Subcellular compartment assignments of proteins in human U2OS cells 3 hours after hypertonic sorbitol stress (1 to 241 of 482)

U2OS osteosarcoma cells were serum-starved and treated with 500 mM sorbitol for one hour to impose hypertonic stress. They were then returned to normal medium and collected 3 hours later. Cells were split by sequential fractionation into six fractions analysed by label-free data-independent acquisition mass spectrometry, and proteins were assigned to compartments from how they distributed across the fractions.

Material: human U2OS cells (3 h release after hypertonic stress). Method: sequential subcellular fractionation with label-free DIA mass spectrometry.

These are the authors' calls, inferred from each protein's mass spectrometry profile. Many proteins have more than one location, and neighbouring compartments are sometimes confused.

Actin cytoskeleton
- ACTB
- ACTBL2
- ACTN1
- ACTR10
- ACTR2
- ACTR3
- ARPC1B
- ARPC2
- ARPC3
- ARPC4
- ARPC5
- ARPC5L
- CAP1 | UniProt's location: cell membrane
- CAPZA1
- CAPZA2
- CAPZB
- CFL1
- CFL2
- CORO1B
- DCTN4
- FLNB
- FSCN1
- LASP1
- PFN1
- TLN2
- TMOD3
- TPM1
- TPM3
- TPM4

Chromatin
- BOD1L1
- BRD4
- DDX18
- H1-2
- H1-4
- HMGB2
- HMGB3
- MKI67
- MSH2
- MSH6
- RIF1
- SETD1A
- SMC1A
- SMC2
- SMC3
- SMC4
- SSRP1
- SUPT16H
- UTP4

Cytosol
- AARS1
- APRT
- ATG3
- CARS1
- CBR1
- CDC37
- CNDP2
- DPH2
- EIF2B3
- EIF3J
- EIF5B
- FAH
- GALE
- GALK1
- GART
- GBE1
- GET4
- GFUS
- GLO1
- GSS
- HPRT1
- HSPA4
- IMPA1
- MAT2A
- MVD
- NANS
- NRDC | UniProt's location: mitochondrion and cell projection
- PGLS
- PGM1
- PGM3
- PHGDH
- PPP6R1
- PRDX2
- PRPS1
- PSAT1
- RPE
- SARS1
- SERPINB8
- SGTA
- SMS
- SRM
- TALDO1
- UBE2M

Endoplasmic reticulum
- ALG11
- ASPH
- ATP2A2
- CANX
- CNPY3
- COLGALT1
- CYP51A1
- DDOST
- DHCR7
- DHRS7B
- DPM3
- EMC3
- EPHX1
- ERLEC1
- ERLIN1
- ERMP1
- ERP29
- ERP44
- FKBP2
- GPAA1
- JAGN1
- LPGAT1
- LSS
- MIA3
- MINPP1
- MOGS
- P4HA2
- P4HB
- PDIA3
- PDIA4
- PDIA5
- PIGS
- PLOD1
- PLOD2
- PLOD3
- POFUT1
- POGLUT3
- POR
- RCN1
- RDH11
- RPN1
- SEC61A1
- SEC61B
- SEC62
- SEC63
- SERPINH1
- SGPL1
- SLC27A4
- SPCS2
- SPCS3
- SPTLC1
- SPTLC2
- SRPRA
- SSR1
- STT3B
- TBL2
- TECR
- TMX1
- TMX3
- TXNDC12
- TXNDC5

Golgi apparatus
- B3GAT3
- BPNT2
- FAM20B
- FUT8
- GALNT7
- GOLGA5
- GOLGB1
- GOLIM4
- HS2ST1
- MAN1A1
- MAN1A2
- MAN2A1
- MGAT1
- MGAT2
- QPCTL
- UXS1

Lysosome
- ARSA
- CTSA
- CTSB
- CTSD
- DNASE2
- DPP7
- FUCA1
- GAA
- GALNS
- GNS
- HEXA
- HEXB
- MAN2B1
- NAGA
- PSAP
- SCARB2
- TPP1

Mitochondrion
- AARS2
- ABCB7
- ACAA2
- ACADS
- ACADSB
- ACAT1
- ACO2
- AGK
- AK4
- ALDH1B1
- ALDH1L2
- ALDH2
- ALDH4A1
- ATP5F1C
- ATP5F1D
- ATP5MG
- ATP5PD
- BCAT2
- CLPP
- COQ9
- COX4I1
- COX6C
- CPT2
- CS
- CYC1
- DBT
- DHODH
- DLAT
- DLD
- ECHS1
- ECI1
- ETFA
- FDXR
- FECH
- GLUD1
- GPD2
- HADHA
- HIBCH
- IDH3A
- IDH3B
- LETM1
- ME2
- MMUT
- MT-CO2
- MTHFD2
- MTIF2
- NADK2
- NDUFA10
- NDUFB3
- NDUFS2
- NDUFS7
- NDUFS8
- NDUFV2
- NNT
- OAT
- OGDH

Nucleolar assignments include ribosome-biogenesis factors (NOP56, RRP9, POLR1B, LYAR). Golgi assignments include glycosyltransferases and the golgin GOLGB1, and peroxisomal ones include beta-oxidation enzymes and the ether-lipid enzyme AGPS. Some labels are approximate. UTP4 is a nucleolar ribosome-biogenesis factor but is listed under chromatin.